# Lipid composition of unstimulated mouse bone marrow-derived macrophages (rows 1–283 of 567)

Macrophages were grown from the bone marrow of wild-type C57BL/6J mice and left unstimulated, with only a medium change, for 48 h. Their lipids were extracted and measured by direct-infusion shotgun lipidomics on a targeted platform that quantifies individual species across about a dozen lipid classes against internal standards. Values are given as percentage shares of the measured lipid.

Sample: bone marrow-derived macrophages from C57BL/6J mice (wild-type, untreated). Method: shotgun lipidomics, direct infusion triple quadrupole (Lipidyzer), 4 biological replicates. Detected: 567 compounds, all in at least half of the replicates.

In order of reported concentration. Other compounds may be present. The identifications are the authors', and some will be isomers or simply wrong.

1. SM 18:1;O2/16:0
2. PC 16:0/18:1
3. SM 18:1;O2/24:1
4. PE P-16:0/20:4
5. SM 18:1;O2/24:0
6. PC 18:1/18:1
7. SM 18:1;O2/22:0
8. PE P-16:0/18:1
9. PE 18:0/18:1
10. PE 18:0/20:4
11. PC 18:0/18:1
12. PC 16:0/16:1
13. PE P-18:0/20:4
14. PE P-16:0/22:6
15. PE P-18:1/20:4
16. FA 16:0
17. PE 18:1/18:1
18. PE P-16:0/22:5 | found in 3 of 4
19. FA 18:1
20. PC 18:1/16:1
21. PC 16:0/16:0
22. PE P-16:0/20:3
23. PC 16:0/20:4
24. FA 18:0
25. PE P-16:0/22:4
26. SM 18:1;O2/18:0
27. PE 18:0/22:6
28. PE P-18:0/18:1
29. PE 16:0/18:1
30. PE 18:1/20:4
31. PC 16:0/18:2
32. PC 18:1/20:4
33. PE 18:0/20:3
34. FA 20:4
35. PE P-18:1/22:6
36. PE P-18:1/16:0
37. PE P-18:1/18:1
38. PC 18:1/18:2
39. PE P-18:0/22:6
40. PC 18:0/20:4
41. PE P-16:0/20:1
42. PE P-18:0/22:5 | found in 3 of 4
43. PE 18:0/22:5 | found in 3 of 4
44. HexCer with a 24:0 acyl chain
45. PC 16:0/20:3
46. SM 18:1;O2/22:1
47. PE P-18:0/20:3
48. PE 18:1/22:6
49. PC 18:0/16:1
50. PC 16:0/14:0
51. PE P-18:1/20:3
52. PC 14:0/18:1
53. PC 16:0/18:0
54. PC 18:0/18:2
55. PE P-16:0/20:2
56. SM 18:1;O2/20:0
57. LPC 16:0
58. PE P-16:0/18:2
59. PE 16:0/20:4
60. HexCer with a 22:0 acyl chain
61. PE P-18:1/22:5 | found in 3 of 4
62. PE P-18:0/22:4
63. PC 18:1/20:3
64. PE 18:0/18:2
65. PC 16:0/22:5
66. PE 18:0/22:4
67. PC 16:0/22:6
68. PE 18:1/20:3
69. LPC 18:1
70. Cer 18:1;O2/24:1
71. PE 18:1/16:1
72. Cer 18:1;O2/24:0
73. PC 18:0/20:3
74. FA 22:5
75. PE 18:1/18:2
76. PC 18:1/22:6
77. PE P-16:0/16:1
78. PE 16:0/22:6
79. PE P-18:1/22:4
80. LPE 18:0
81. PE 18:1/22:5 | found in 3 of 4
82. HexCer with a 24:1 acyl chain
83. FA 20:3
84. PE O-16:0/20:4
85. FA 16:1
86. FA 22:6
87. PE O-18:0/20:4
88. PE P-18:0/16:0
89. HexCer 18:1;O2/16:0
90. PC 16:0/22:4
91. FA 15:0
92. PE P-18:0/18:2
93. FA 14:0
94. Cer 18:1;O2/16:0
95. PE P-18:0/16:1
96. PE P-16:0/22:1
97. PC 18:1/22:5
98. FA 17:0
99. PE 18:0/18:0
100. PE O-18:0/18:1
101. DG 16:0_18:1
102. LPC 18:0
103. PC 18:0/22:6
104. PE O-16:0/18:1
105. SM 18:1;O2/14:0
106. PC 16:0/20:2
107. PE P-18:0/20:1
108. PE 16:0/22:5 | found in 3 of 4
109. PC 15:0/18:1
110. FA 18:2
111. PC 18:0/22:5
112. PE 16:0/16:1
113. LPE 18:1
114. PC 14:0/16:1
115. PE 18:0/20:2
116. PE 18:1/22:4
117. PE P-16:0/16:0
118. PE P-18:1/16:1
119. PE 16:0/20:3
120. PE O-16:0/22:5 | found in 3 of 4
121. PC 18:0/14:0
122. PC 18:2/16:1
123. PC 18:1/20:2
124. PC 16:0/20:1
125. PE P-18:1/20:1
126. PE P-18:0/20:2
127. Cer 18:1;O2/22:0
128. FA 22:4
129. PE 18:1/20:2
130. PE O-16:0/22:6
131. PE P-18:1/18:2
132. PE 18:0/16:1
133. PE P-16:0/22:2
134. PE 17:0/18:1
135. PE 16:0/22:4
136. PE 16:0/18:2
137. DG 18:1_18:1
138. PE O-16:0/22:4
139. PE O-18:0/22:6
140. PC 17:0/18:1
141. PC 18:1/22:4
142. FA 20:2
143. PE O-18:0/22:5 | found in 3 of 4
144. PE P-18:1/20:2
145. PC 18:1/20:1
146. FA 20:1
147. PE P-16:0/18:0
148. TG 18:1_34:1
149. PE 18:1/20:1
150. CE 18:1
151. PE 18:0/20:1
152. PC 18:0/18:0
153. DG 16:0_18:0
154. PE O-16:0/20:3
155. PC 18:0/22:4
156. SM 18:1;O2/26:1
157. FA 24:1
158. PC 14:0/20:4
159. TG 16:0_34:1
160. FA 22:0
161. PC 18:0/20:2
162. DG 18:0_18:1
163. PE O-18:0/20:3
164. PC 15:0/16:1
165. TG 18:0_34:1
166. FA 12:0
167. LPE 16:0
168. PC 18:2/20:4
169. TG 18:1_34:0
170. PE O-18:0/22:4
171. PE 18:2/20:4
172. TG 18:1_36:1
173. FA 24:0
174. DG 16:0_16:0
175. LPC 16:1
176. PE O-16:0/20:1
177. TG 16:0_34:0
178. PC 16:0/20:5 | found in 3 of 4
179. TG 16:0_36:1
180. PE 18:2/16:1
181. TG 18:1_36:2
182. PE P-18:0/22:1
183. PE P-18:0/18:0
184. PE 18:0/16:0
185. PC 17:0/16:1
186. CE 16:0
187. FA 20:5
188. HexCer 18:1;O2/20:0
189. TG 18:0_34:0
190. PC 20:0/18:1
191. PE P-18:1/22:1
192. PE 16:0/20:2
193. TG 18:1_32:0
194. PE 16:0/20:1
195. DG 16:0_16:1
196. PC 18:1/20:5
197. PE 17:0/20:4
198. PC 14:0/18:2
199. PC 18:0/20:5
200. SM 18:1;O2/20:1
201. TG 18:0_36:1
202. FA 22:1
203. TG 16:0_36:2
204. SM 18:1;O2/18:1
205. PE O-18:0/16:0
206. SM 18:1;O2/26:0
207. PC 18:0/20:1
208. HexCer 18:1;O2/18:0
209. TG 18:0_32:0
210. PE P-18:1/18:0
211. TG 16:0_32:0
212. FA 20:0
213. PC 14:0/20:3
214. PE P-16:0/18:3 | found in 3 of 4
215. PE P-18:0/22:2
216. PE 18:1/14:1
217. TG 18:0_36:2
218. PE 18:2/22:6
219. PC 18:2/20:3
220. PE 15:0/18:1
221. PE O-16:0/20:2
222. PC 18:1/18:3
223. Cer 18:0;O2/24:1
224. PE 14:0/18:1
225. PC 16:0/18:3
226. DG 18:1_20:4
227. PE O-18:0/16:1
228. PE 18:0/17:0
229. PC 18:0/20:0
230. PC 14:0/22:5 | found in 3 of 4
231. DG 16:1_18:1
232. PC 12:0/18:1
233. PE P-16:1/18:1
234. PC 18:2/18:2
235. CE 20:4
236. FA 14:1
237. PE O-18:0/18:2
238. PE P-18:1/22:2
239. PC 14:0/14:0
240. PC 17:0/20:4 | found in 3 of 4
241. HexCer with a 22:1 acyl chain
242. LPC 20:4
243. PE O-16:0/18:2
244. PE O-18:0/20:1
245. DG 18:1_20:3
246. PE 16:0/16:0
247. Cer 18:0;O2/24:0
248. PE 17:0/22:6
249. LPC 18:2
250. PE 18:0/18:3 | found in 3 of 4
251. Hex2Cer 24:0
252. PE P-18:2/20:4
253. Cer 18:0;O2/16:0
254. PE O-16:0/22:1
255. PC 18:2/20:1
256. TG 16:0_36:0
257. LPE 20:4
258. PE 17:0/22:5
259. Cer 18:1;O2/18:0
260. PE O-18:0/20:2
261. TG 18:1_36:0
262. Hex2Cer 16:0
263. DG 16:0_20:4
264. PC 17:0/18:2 | found in 3 of 4
265. Cer 18:1;O2/22:1
266. PE P-18:0/18:3 | found in 3 of 4
267. CE 18:0
268. FA 22:2
269. CE 18:2
270. PE O-16:0/16:0
271. CE 16:1
272. PE 18:0/15:0
273. PC 16:0/14:1
274. TG 18:1_32:1
275. PE O-16:0/16:1
276. DG 14:0_18:1
277. Hex2Cer 24:1
278. PE 18:0/22:2
279. DG 18:1_18:2
280. PE 18:2/22:5 | found in 3 of 4
281. FA 18:3
282. PE 17:0/20:3
283. PE 18:2/20:3 | found in 3 of 4

Ranking is by share of the total measured lipid, not by absolute amount. Sphingomyelins and several ether-linked (plasmalogen) phosphatidylethanolamines carrying arachidonate (20:4) rank near the top; macrophages are known to store arachidonate in plasmalogen PE as a reserve for eicosanoid synthesis. Triacylglycerols and cholesteryl esters sit low in the ranking.